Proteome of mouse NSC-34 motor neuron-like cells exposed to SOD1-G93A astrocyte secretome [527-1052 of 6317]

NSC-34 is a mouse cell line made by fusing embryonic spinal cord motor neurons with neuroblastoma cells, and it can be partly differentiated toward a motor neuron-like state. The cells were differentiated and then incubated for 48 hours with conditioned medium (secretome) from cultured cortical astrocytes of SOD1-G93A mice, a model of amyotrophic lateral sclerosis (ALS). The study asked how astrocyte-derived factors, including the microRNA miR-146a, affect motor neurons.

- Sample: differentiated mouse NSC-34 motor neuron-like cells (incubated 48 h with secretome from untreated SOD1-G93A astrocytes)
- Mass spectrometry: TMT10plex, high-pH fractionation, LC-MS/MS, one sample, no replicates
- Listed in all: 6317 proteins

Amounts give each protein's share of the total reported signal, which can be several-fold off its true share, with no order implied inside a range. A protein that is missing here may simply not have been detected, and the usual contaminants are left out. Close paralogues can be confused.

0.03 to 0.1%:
gene name,description
Abcb7,"Iron-sulfur clusters transporter ABCB7, mitochondrial"
Abcf3,ATP-binding cassette sub-family F member 3
Acadvl,"Very long-chain specific acyl-CoA dehydrogenase, mitochondrial"
ACBD3,"Acyl-Coenzyme A binding domain containing 3, isoform CRA_b"
ACP1,Acp1 protein
ACSL1,Long-chain-fatty-acid--CoA ligase 1
Acsl3,Fatty acid CoA ligase Acsl3
ACTN1,Alpha actinin 1a
Adh5,Alcohol dehydrogenase class-3
Agk,"Acylglycerol kinase, mitochondrial"
Ago2,Protein argonaute-2
Aimp1,Aminoacyl tRNA synthase complex-interacting multifunctional protein 1
Akap9,A-kinase anchor protein 9
Akr1b1,Aldo-keto reductase family 1 member B1
Alg2,"Alpha-1,3/1,6-mannosyltransferase ALG2"
Ampd2,AMP deaminase 2
Anxa2,Annexin A2
Ap1m1,AP-1 complex subunit mu-1
Ap2a1,AP-2 complex subunit alpha-1
Ap2a2,AP-2 complex subunit alpha-2
Ap3b1,AP-3 complex subunit beta-1
Ap3d1,AP-3 complex subunit delta-1
Api5,Apoptosis inhibitor 5
Apmap,Adipocyte plasma membrane-associated protein
Aprt,Adenine phosphoribosyltransferase
Arpc2,Actin-related protein 2/3 complex subunit 2
Atp13a1,Endoplasmic reticulum transmembrane helix translocase
Atp1a1,Sodium/potassium-transporting ATPase subunit alpha-1
Atp2b1,Plasma membrane calcium-transporting ATPase 1
ATP5F1,"ATP synthase F(0) complex subunit B1, mitochondrial"
Atp5f1e,"ATP synthase F(1) complex subunit epsilon, mitochondrial"
Atp5po,"ATP synthase peripheral stalk subunit OSCP, mitochondrial"
ATP6V0A1,V-type proton ATPase subunit a
Atrx,Transcriptional regulator ATRX
Atxn2l,Ataxin-2-like protein
Bcat1,"Branched-chain-amino-acid aminotransferase, cytosolic"
Blmh,Bleomycin hydrolase
Calu,Calumenin
Cand2,Cullin-associated NEDD8-dissociated protein 2
Cap1,Adenylyl cyclase-associated protein 1
Capn1,Calpain-1 catalytic subunit
Ccar2,Cell cycle and apoptosis regulator protein 2
Ccdc47,PAT complex subunit CCDC47
CDK11B,Cyclin-dependent kinase 11B
Cert1,Ceramide transfer protein
Cfl1,Cofilin-1
Chordc1,Cysteine and histidine-rich domain-containing protein 1
Ckap4,Cytoskeleton-associated protein 4
CNBP,Cellular nucleic acid-binding protein
Copg1,Coatomer subunit gamma-1
Cops2,COP9 signalosome complex subunit 2
Coro1c,Coronin-1C
Cpsf1,Cleavage and polyadenylation specificity factor subunit 1
Creld2,Protein disulfide isomerase Creld2
Csnk2a1,Casein kinase II subunit alpha
Ctcf,Transcriptional repressor CTCF
Cth,Cystathionine gamma-lyase
Cttn,Src substrate cortactin
Cyb5b,Cytochrome b5 type B
Cyb5r1,NADH-cytochrome b5 reductase 1
Dbnl,Drebrin-like protein
DCTN2,Dynactin 2
Dhfr,Dihydrofolate reductase
Dhrs7b,Dehydrogenase/reductase SDR family member 7B
Dhx29,ATP-dependent RNA helicase DHX29
Dnaja1,DnaJ homolog subfamily A member 1
Dnaja2,DnaJ homolog subfamily A member 2
Dnajb11,DnaJ homolog subfamily B member 11
DNAJB12,"DnaJ (Hsp40) homolog, subfamily B, member 12, isoform CRA_d"
Dnm1,Dynamin-1
Dnm2,Dynamin-2
Dock4,Dedicator of cytokinesis protein 4
DOCK7,Dedicator of cytokinesis protein 7
Dpp3,Dipeptidyl peptidase 3
Dpysl2,Dihydropyrimidinase-related protein 2
Dpysl5,Dihydropyrimidinase-related protein 5
Drg2,Developmentally-regulated GTP-binding protein 2
E9QAZ2,Ribosomal protein L15
Eef1a2,Elongation factor 1-alpha 2
EEF1D,Elongation factor 1-delta
Eif2a,Eukaryotic translation initiation factor 2A
EIF2S2,Eif2s2 protein
Eif3d,Eukaryotic translation initiation factor 3 subunit D
EIF3G,Eukaryotic translation initiation factor 3 subunit G
Eif3i,Eukaryotic translation initiation factor 3 subunit I
Eif4a1,Eukaryotic initiation factor 4A-I
Eif4a3,Eukaryotic initiation factor 4A-III
EIF4G3,Eukaryotic translation initiation factor 4 gamma 3
Eif4h,Eukaryotic translation initiation factor 4H
Elavl1,ELAV-like protein 1
Elp1,Elongator complex protein 1
Elp2,Elongator complex protein 2
Elp3,Elongator complex protein 3
Epb41l2,Band 4.1-like protein 2
Esyt1,Extended synaptotagmin-1
Etfa,"Electron transfer flavoprotein subunit alpha, mitochondrial"
Etfb,Electron transfer flavoprotein subunit beta
Etfdh,"Electron transfer flavoprotein-ubiquinone oxidoreductase, mitochondrial"
Fabp5,Fatty acid-binding protein 5
Farsa,Phenylalanine--tRNA ligase alpha subunit
Fbl,rRNA 2'-O-methyltransferase fibrillarin
FKBP3,Peptidyl-prolyl cis-trans isomerase
Ftsj3,pre-rRNA 2'-O-ribose RNA methyltransferase FTSJ3
Galnt2,Polypeptide N-acetylgalactosaminyltransferase 2
Gap43,Neuromodulin
Gapvd1,GTPase-activating protein and VPS9 domain-containing protein 1
GBF1,MKIAA0248 protein
Gdi2,Rab GDP dissociation inhibitor beta
Glod4,Glyoxalase domain-containing protein 4
Glud1,"Glutamate dehydrogenase 1, mitochondrial"
Gnl1,Guanine nucleotide-binding protein-like 1
Gpd2,"Glycerol-3-phosphate dehydrogenase, mitochondrial"
GPS1,COP9 signalosome complex subunit 1
Gpt2,Alanine aminotransferase 2
Grpel1,"GrpE protein homolog 1, mitochondrial"
Gsto1,Glutathione S-transferase omega-1
GTF3C1,General transcription factor 3C polypeptide 1
H1-0,Histone H1.0
H2-L,"H-2 class I histocompatibility antigen, L-D alpha chain"
Hadh,"Hydroxyacyl-coenzyme A dehydrogenase, mitochondrial"
Hadha,"Trifunctional enzyme subunit alpha, mitochondrial"
HCFC1,Host cell factor 1
Hdac1,Histone deacetylase 1
Hint1,Adenosine 5'-monophosphoramidase HINT1
HIP1,Huntingtin-interacting protein 1
Hk2,Hexokinase-2
Hnrnpll,Heterogeneous nuclear ribonucleoprotein L-like
Hp1bp3,Heterochromatin protein 1-binding protein 3
Iars2,"Isoleucine--tRNA ligase, mitochondrial"
IDH3B,Isocitrate dehydrogenase
Iqgap2,Ras GTPase-activating-like protein IQGAP2
Khsrp,Far upstream element-binding protein 2
Kif2a,Kinesin-like protein KIF2A
Kntc1,Kinetochore-associated protein 1
Larp7,La-related protein 7
Lbr,Delta(14)-sterol reductase LBR
Letm1,Mitochondrial proton/calcium exchanger protein
Lig1,DNA ligase 1
Lmnb2,Lamin-B2
LRRC40,"Leucine rich repeat containing 40, isoform CRA_a"
Lss,Lanosterol synthase
Lta4h,Leukotriene A-4 hydrolase
Ltn1,E3 ubiquitin-protein ligase listerin
Lyar,Cell growth-regulating nucleolar protein
Macroh2a1,Core histone macro-H2A.1
Man2a1,Alpha-mannosidase 2
MAP1A,Microtubule-associated protein 1A
MAPK8IP3,C-Jun-amino-terminal kinase-interacting protein 3
Mesd,LRP chaperone MESD
MOV10,Putative helicase MOV-10
Mrps31,Small ribosomal subunit protein mS31
Mrps9,Small ribosomal subunit protein uS9m
Msh2,DNA mismatch repair protein Msh2
Mthfd2,"Bifunctional methylenetetrahydrofolate dehydrogenase/cyclohydrolase, mitochondrial"
MVP,Major vault protein
MYCBP2,E3 ubiquitin-protein ligase MYCBP2
Myef2,Myelin expression factor 2
MYO1B,Unconventional myosin-Ib
MYO6,Unconventional myosin-VI
Myof,Myoferlin
Nans,N-acetylneuraminate-9-phosphate synthase
Ncbp1,Nuclear cap-binding protein subunit 1
NCLN,Nicalin
Ncstn,Nicastrin
NEDD4,E3 ubiquitin-protein ligase NEDD4
Nefl,Neurofilament light polypeptide
NOC2L,Nucleolar complex protein 2 homolog
Nol11,Nucleolar protein 11
Nolc1,Nucleolar and coiled-body phosphoprotein 1
Nop58,Nucleolar protein 58
Nup153,Nuclear pore complex protein Nup153
Nup50,Nuclear pore complex protein Nup50
Nup85,Nuclear pore complex protein Nup85
Nup98,Nuclear pore complex protein Nup98-Nup96
Nvl,Nuclear valosin-containing protein-like
Nxf1,Nuclear RNA export factor 1
Oga,Protein O-GlcNAcase
OGDHL,Protein Ogdhl
Oxct1,"Succinyl-CoA:3-ketoacid coenzyme A transferase 1, mitochondrial"
Pak1ip1,p21-activated protein kinase-interacting protein 1
Park7,Parkinson disease protein 7 homolog
Pbk,Lymphokine-activated killer T-cell-originated protein kinase
Pcna,Proliferating cell nuclear antigen
Pcx,Pyruvate carboxylase
Pdha1,"Pyruvate dehydrogenase E1 component subunit alpha, somatic form, mitochondrial"
Pelo,Protein pelota homolog
Pfkm,"ATP-dependent 6-phosphofructokinase, muscle type"
PFKP,ATP-dependent 6-phosphofructokinase
Pgd,"6-phosphogluconate dehydrogenase, decarboxylating"
Pgm1,Phosphoglucomutase-1
Pitpnb,Phosphatidylinositol transfer protein beta isoform
Plaa,Phospholipase A-2-activating protein
POFUT2,GDP-fucose protein O-fucosyltransferase 2
PPA1,Inorganic pyrophosphatase
Ppp2r1a,Serine/threonine-protein phosphatase 2A 65 kDa regulatory subunit A alpha isoform
Prp4k,Serine/threonine-protein kinase PRP4 homolog
Prpf19,Pre-mRNA-processing factor 19
Psmb2,Proteasome subunit beta type-2
Psmb5,Proteasome subunit beta type-5
Psmb7,Proteasome subunit beta type-7
Psmc4,26S proteasome regulatory subunit 6B
PSMD11,26S proteasome non-ATPase regulatory subunit 11
Psmd14,26S proteasome non-ATPase regulatory subunit 14
Psme4,Proteasome activator complex subunit 4
Ptges3,Prostaglandin E synthase 3
Ptpn11,Tyrosine-protein phosphatase non-receptor type 11
Ptpn23,Tyrosine-protein phosphatase non-receptor type 23
PTTG1IP,Pituitary tumor-transforming gene 1 protein-interacting protein
Pxdn,Peroxidasin homolog
RAB3GAP2,Rab3 GTPase-activating protein non-catalytic subunit
Rad50,DNA repair protein RAD50
Rap1gds1,Rap1 GTPase-GDP dissociation stimulator 1
Rbm25,RNA-binding protein 25
Rbm28,RNA-binding protein 28
Rnh1,Ribonuclease inhibitor
RPL10A,Ribosomal protein
RPL11,60S ribosomal protein L11
Rpl12,Large ribosomal subunit protein uL11
Rpl17,Large ribosomal subunit protein uL22
Rpl18a,Large ribosomal subunit protein eL20
Rpl28,Large ribosomal subunit protein eL28
Rpl32,Large ribosomal subunit protein eL32
Rpl34,Large ribosomal subunit protein eL34
Rpl36a,Large ribosomal subunit protein eL42
Rps11,Small ribosomal subunit protein uS17
Rps13,Small ribosomal subunit protein uS15
Rps15a,Small ribosomal subunit protein uS8
Rps18,Small ribosomal subunit protein uS13
Rps2,Small ribosomal subunit protein uS5
Rps23,Small ribosomal subunit protein uS12
Rps24,Small ribosomal subunit protein eS24
Rps7,Small ribosomal subunit protein eS7
Rrm1,Ribonucleoside-diphosphate reductase large subunit
Ruvbl1,RuvB-like 1
Rwdd1,RWD domain-containing protein 1
Sae1,SUMO-activating enzyme subunit 1
Safb,Scaffold attachment factor B1
Samm50,Sorting and assembly machinery component 50 homolog
Sbds,Ribosome maturation protein SBDS
SCAMP3,Secretory carrier-associated membrane protein 3
Sccpdh,Saccharopine dehydrogenase-like oxidoreductase
Scfd1,Sec1 family domain-containing protein 1
Sdhb,"Succinate dehydrogenase [ubiquinone] iron-sulfur subunit, mitochondrial"
SEC23A,Protein transport protein Sec23A
SEPT7,Septin-7
SEPT9,Septin-9
SERBP1,Plasminogen activator inhibitor 1 RNA-binding protein
SF3A3,Splicing factor 3A subunit 3
Sfxn1,Sideroflexin-1
Sgpl1,Sphingosine-1-phosphate lyase 1
Shmt1,"Serine hydroxymethyltransferase, cytosolic"
Skic3,Superkiller complex protein 3
Skp1,"MCG3634, isoform CRA_b"
Slc25a22,Mitochondrial glutamate carrier 1
Slc38a1,Sodium-coupled neutral amino acid symporter 1
SMARCC2,SWI/SNF complex subunit SMARCC2
Snu13,NHP2-like protein 1
Sod2,"Superoxide dismutase [Mn], mitochondrial"
Srp54,Signal recognition particle subunit SRP54
Srp68,Signal recognition particle subunit SRP68
SRSF10,Serine/arginine-rich-splicing factor 10
Srsf5,Serine/arginine-rich splicing factor 5
Ssrp1,FACT complex subunit SSRP1
Stmn1,Stathmin
STRAP,Serine-threonine kinase receptor-associated protein
Stt3a,Dolichyl-diphosphooligosaccharide--protein glycosyltransferase subunit STT3A
Stxbp1,Syntaxin-binding protein 1
Sucla2,"Succinate--CoA ligase [ADP-forming] subunit beta, mitochondrial"
SYNJ1,Synaptojanin-1
Tagln2,Transgelin-2
Tcerg1,Transcription elongation regulator 1
TFAM,"Transcription factor A, mitochondrial"
Thoc2,THO complex subunit 2
Thrap3,Thyroid hormone receptor-associated protein 3
Thumpd1,THUMP domain-containing protein 1
Tmem214,Transmembrane protein 214
Tmx3,Protein disulfide-isomerase TMX3
TPM3,Tropomyosin alpha-3 chain
TRAPPC8,Protein Trappc8
TRRAP,Transformation/transcription domain-associated protein
Ttll12,Tubulin--tyrosine ligase-like protein 12
Tubb3,Tubulin beta-3 chain
U2af2,Splicing factor U2AF 65 kDa subunit
U2surp,U2 snRNP-associated SURP motif-containing protein
UBA6,Ubiquitin-like modifier-activating enzyme 6
Ube2k,Ubiquitin-conjugating enzyme E2 K
Ube3a,Ubiquitin-protein ligase E3A
Ube4b,Ubiquitin conjugation factor E4 B
Ubr2,E3 ubiquitin-protein ligase UBR2
Ugp2,UTP--glucose-1-phosphate uridylyltransferase
Uqcrc1,"Cytochrome b-c1 complex subunit 1, mitochondrial"
Usp5,Ubiquitin carboxyl-terminal hydrolase 5
Utp6,U3 small nucleolar RNA-associated protein 6 homolog
Vac14,Protein VAC14 homolog
Vapa,Vesicle-associated membrane protein-associated protein A
Washc5,WASH complex subunit 5
Wdr1,WD repeat-containing protein 1
WDR11,"Bromodomain and WD repeat domain containing 2, isoform CRA_a"
Wdr5,WD repeat-containing protein 5
Xpo7,Exportin-7
Xrcc5,X-ray repair cross-complementing protein 5
XRCC6,X-ray repair cross-complementing protein 6
Yme1l1,ATP-dependent zinc metalloprotease YME1L1
Ywhah,14-3-3 protein eta

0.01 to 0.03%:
gene name,name
Aacs,Acetoacetyl-CoA synthetase
Aco1,Cytoplasmic aconitate hydratase
ACTR3,Actin-related protein 3
Adk,Adenosine kinase
ADSS,Adenylosuccinate synthetase isozyme 2
Akr7a2,Aflatoxin B1 aldehyde reductase member 2
ALDH3A2,Aldehyde dehydrogenase
Ank2,Ankyrin-2
Arfgef3,Brefeldin A-inhibited guanine nucleotide-exchange protein 3
Arhgap5,Rho GTPase-activating protein 5
ARMC8,"Armadillo repeat containing 8, isoform CRA_b"
Ascc3,Activating signal cointegrator 1 complex subunit 3
Asz1,"Ankyrin repeat, SAM and basic leucine zipper domain-containing protein 1"
ATL3,Atlastin-3
ATP6V1H,V-type proton ATPase subunit H
BAG6,Large proline-rich protein BAG6
BCKDHA,"2-oxoisovalerate dehydrogenase subunit alpha, mitochondrial"
BSG,Basigin
Bysl,Bystin
Ccdc88a,Girdin
Cdc40,Pre-mRNA-processing factor 17
Cemip2,Cell surface hyaluronidase
Chchd3,MICOS complex subunit Mic19
Ciapin1,Anamorsin
Cip2a,Protein C330027C09Rik
CLASP2,CLIP-associating protein 2
CLIC1,Chloride intracellular channel protein
Clpx,"ATP-dependent clpX-like chaperone, mitochondrial"
CLTA,Clathrin light chain A
COL18A1,Collagen alpha-1(XVIII) chain
Cope,Coatomer subunit epsilon
Cops3,COP9 signalosome complex subunit 3
CTBP1,C-terminal-binding protein 1
Ctps1,CTP synthase 1
Ctsd,Cathepsin D
Cyb5r2,NADH-cytochrome b5 reductase 2
Cyfip1,Cytoplasmic FMR1-interacting protein 1
Dcps,m7GpppX diphosphatase
Dctn3,Dynactin subunit 3
Ddost,Dolichyl-diphosphooligosaccharide--protein glycosyltransferase 48 kDa subunit
Ddx42,ATP-dependent RNA helicase DDX42
Dek,Protein DEK
Dhx36,ATP-dependent DNA/RNA helicase DHX36
DIP2A,Disco-interacting protein 2 homolog A
DNAJC2,DnaJ homolog subfamily C member 2
DNAJC3,"DnaJ (Hsp40) homolog, subfamily C, member 3"
Dnmt3a,DNA (cytosine-5)-methyltransferase 3A
EDC4,"Enhancer of mRNA decapping 4, isoform CRA_b"
Eif2b3,Translation initiation factor eIF2B subunit gamma
Eif3f,Eukaryotic translation initiation factor 3 subunit F
Eif5,Eukaryotic translation initiation factor 5
Elac2,Zinc phosphodiesterase ELAC protein 2
Enc1,Ectoderm-neural cortex protein 1
ENPP1,"Ectonucleotide pyrophosphatase/phosphodiesterase 1, isoform CRA_a"
EPHX1,Epoxide hydrolase 1
Erap1,Endoplasmic reticulum aminopeptidase 1
Erp29,Endoplasmic reticulum resident protein 29
Exoc2,Exocyst complex component 2
Exosc10,Exosome complex component 10
FERMT2,Fermitin family homolog 2
Flii,Protein flightless-1 homolog
FMR1,Fragile X mental retardation protein 1 homolog
FN1,Fibronectin
Fubp3,Far upstream element (FUSE) binding protein 3
FXR2,Fragile X mental retardation syndrome-related protein 2
Gaa,Lysosomal alpha-glucosidase
Gfpt1,Glutamine--fructose-6-phosphate aminotransferase [isomerizing] 1
Gnl2,Nucleolar GTP-binding protein 2
Gpaa1,GPI-anchor transamidase component GPAA1
Gsr,"Glutathione reductase, mitochondrial"
Gstp1,Glutathione S-transferase P 1
Gucy1b1,Guanylate cyclase soluble subunit beta-1
Hadhb,"Trifunctional enzyme subunit beta, mitochondrial"
Heatr3,HEAT repeat-containing protein 3
HGS,Hepatocyte growth factor-regulated tyrosine kinase substrate
Hibch,"3-hydroxyisobutyryl-CoA hydrolase, mitochondrial"
Hmgn5,High mobility group nucleosome-binding domain-containing protein 5
HNRNPDL,Heterogeneous nuclear ribonucleoprotein D-like
Hsd17b4,Peroxisomal multifunctional enzyme type 2
Hspa14,Heat shock 70 kDa protein 14
HTT,Huntingtin
Idh1,Isocitrate dehydrogenase [NADP] cytoplasmic
Ilf2,Interleukin enhancer-binding factor 2
INPP5F,Phosphatidylinositide phosphatase SAC2
INTS1,Integrator complex subunit 1
IPO9,Importin-9
Itga1,Integrin alpha-1
Kif4,Chromosome-associated kinesin KIF4
L1CAM,Neural cell adhesion molecule L1
Lancl1,Glutathione S-transferase LANCL1
Lars2,"Probable leucine--tRNA ligase, mitochondrial"
Lnpep,Leucyl-cystinyl aminopeptidase
Lrpap1,Alpha-2-macroglobulin receptor-associated protein
Lypla2,Acyl-protein thioesterase 2
Map3k4,Mitogen-activated protein kinase kinase kinase 4
MAP4,Microtubule-associated protein
MRPL3,"39S ribosomal protein L3, mitochondrial"
Mrpl37,Large ribosomal subunit protein mL37
Mrpl39,Large ribosomal subunit protein mL39
Mtco2,Cytochrome c oxidase subunit 2
Mttp,Microsomal triglyceride transfer protein large subunit
NAP1L4,Nucleosome assembly protein 1-like 4
NASP,Nuclear autoantigenic sperm protein
NCAM1,Neural cell adhesion molecule 1
NCAPG,Protein Ncapg
NCOA5,Nuclear receptor coactivator 5
NDUFAF1,"Complex I intermediate-associated protein 30, mitochondrial"
NDUFV1,"NADH dehydrogenase [ubiquinone] flavoprotein 1, mitochondrial"
Nemf,Ribosome quality control complex subunit NEMF
NMRAL1,NmrA-like family domain-containing protein 1
Nmt1,Glycylpeptide N-tetradecanoyltransferase 1
Nploc4,Nuclear protein localization protein 4 homolog
NSFL1C,NSFL1 cofactor p47
Nudt21,Cleavage and polyadenylation specificity factor subunit 5
Nudt5,ADP-sugar pyrophosphatase
NUP107,Nuclear pore complex protein Nup107
Nup160,Nuclear pore complex protein Nup160
Oat,"Ornithine aminotransferase, mitochondrial"
Ogt,UDP-N-acetylglucosamine--peptide N-acetylglucosaminyltransferase 110 kDa subunit
Ola1,Obg-like ATPase 1
PARN,Poly(A)-specific ribonuclease PARN
Pcbp1,Poly(rC)-binding protein 1
PDXDC1,"MCG129810, isoform CRA_c"
Pebp1,Phosphatidylethanolamine-binding protein 1
PES1,Pescadillo homolog
Pfdn2,Prefoldin subunit 2
Pgls,6-phosphogluconolactonase
Pin1,Peptidyl-prolyl cis-trans isomerase NIMA-interacting 1
Plcb3,"1-phosphatidylinositol 4,5-bisphosphate phosphodiesterase beta-3"
Plxnb2,Plexin-B2
Pold1,DNA polymerase delta catalytic subunit
PPA2,"Inorganic pyrophosphatase 2, mitochondrial"
Ppig,Peptidyl-prolyl cis-trans isomerase G
Ppp1r12a,Protein phosphatase 1 regulatory subunit 12A
Ppwd1,Peptidylprolyl isomerase domain and WD repeat-containing protein 1
Prdx3,"Thioredoxin-dependent peroxide reductase, mitochondrial"
PRPF4,PRP4 pre-mRNA processing factor 4 homolog (Yeast)
Prpf40a,Pre-mRNA-processing factor 40 homolog A
Psmb1,Proteasome subunit beta type-1
Ptcd3,Small ribosomal subunit protein mS39
PUM3,Pumilio homolog 3
QNG1,Queuosine 5'-phosphate N-glycosylase/hydrolase
Rab10,Ras-related protein Rab-10
Rab2a,Ras-related protein Rab-2A
Ranbp3,Ran-binding protein 3
Rars2,"Probable arginine--tRNA ligase, mitochondrial"
Rbm12,RNA-binding protein 12
Rbm14,RNA-binding protein 14
RFC3,"MCG17786, isoform CRA_a"
Rnf20,E3 ubiquitin-protein ligase BRE1A
Rpap3,RNA polymerase II-associated protein 3
Rpf2,Ribosome production factor 2 homolog
Rpl26,Large ribosomal subunit protein uL24
Rpl31,Large ribosomal subunit protein eL31
Rpl9,Large ribosomal subunit protein uL6
RPN2,Dolichyl-diphosphooligosaccharide--protein glycosyltransferase subunit 2
Rps21,Small ribosomal subunit protein eS21
Rps5,Small ribosomal subunit protein uS7
Rpsa,Small ribosomal subunit protein uS2
RtcA,RNA 3'-terminal phosphate cyclase
Rtn4,Reticulon-4
Sacm1l,Phosphatidylinositol-3-phosphatase SAC1
SEC24B,Protein Sec24b
Seh1l,Nucleoporin SEH1
SET,Protein SET
Sf3a1,Splicing factor 3A subunit 1
Sf3b2,Splicing factor 3B subunit 2
Slc25a1,"Tricarboxylate transport protein, mitochondrial"
SLC25A11,Mitochondrial 2-oxoglutarate/malate carrier protein
Slc25a20,Mitochondrial carnitine/acylcarnitine carrier protein
Slc25a24,Mitochondrial adenyl nucleotide antiporter SLC25A24
Sltm,SAFB-like transcription modulator
SMARCA4,Transcription activator BRG1
Smarcad1,SWI/SNF-related matrix-associated actin-dependent regulator of chromatin subfamily A containing DEAD/H box 1
Smarcd1,SWI/SNF-related matrix-associated actin-dependent regulator of chromatin subfamily D member 1
Sms,Spermine synthase
Smu1,WD40 repeat-containing protein SMU1
Snrpa,U1 small nuclear ribonucleoprotein A
Snrpd2,Small nuclear ribonucleoprotein Sm D2
Snx6,Sorting nexin-6
SSBP1,Single-stranded DNA-binding protein
Stoml2,"Stomatin-like protein 2, mitochondrial"
Suclg2,"Succinate--CoA ligase [GDP-forming] subunit beta, mitochondrial"
Syncrip,Heterogeneous nuclear ribonucleoprotein Q
SYNE2,Nesprin-2
Tbc1d15,TBC1 domain family member 15
Tbcd,Tubulin-specific chaperone D
Tbl3,Transducin beta-like protein 3
TCEA1,Transcription elongation factor A protein 1
TDRKH,Tudor and KH domain-containing protein
Tecr,Very-long-chain enoyl-CoA reductase
Tiprl,TIP41-like protein
Tnpo3,Transportin-3
Tpi1,Triosephosphate isomerase
Trappc9,Trafficking protein particle complex subunit 9
Trmt10c,tRNA methyltransferase 10 homolog C
Trnt1,"CCA tRNA nucleotidyltransferase 1, mitochondrial"
Ttc27,Tetratricopeptide repeat protein 27
Ubap2l,Ubiquitin-associated protein 2-like
Ube3c,Ubiquitin-protein ligase E3C
Uchl5,Ubiquitin carboxyl-terminal hydrolase isozyme L5
Uhrf1,E3 ubiquitin-protein ligase UHRF1
Umps,Uridine 5'-monophosphate synthase
USP34,Ubiquitin carboxyl-terminal hydrolase 34
Utp4,U3 small nucleolar RNA-associated protein 4 homolog
Vbp1,Prefoldin subunit 3
VDAC2,Voltage-dependent anion-selective channel protein 2
Vps13a,Intermembrane lipid transfer protein VPS13A
Vps35l,VPS35 endosomal protein-sorting factor-like
Washc4,WASH complex subunit 4
WDHD1,WD repeat and HMG-box DNA-binding protein 1
Wdr3,WD repeat-containing protein 3
Wdr43,WD repeat-containing protein 43
Wdr48,WD repeat-containing protein 48
WDR82,"MCG19514, isoform CRA_a"
Xab2,Pre-mRNA-splicing factor SYF1
XRN1,5'-3' exoribonuclease 1
Yars2,"Tyrosine--tRNA ligase, mitochondrial"
ZC3HAV1,Zinc finger CCCH-type antiviral protein 1
ZFP638,Zinc finger protein 638
Zfr,Zinc finger RNA-binding protein
Zpr1,Zinc finger protein ZPR1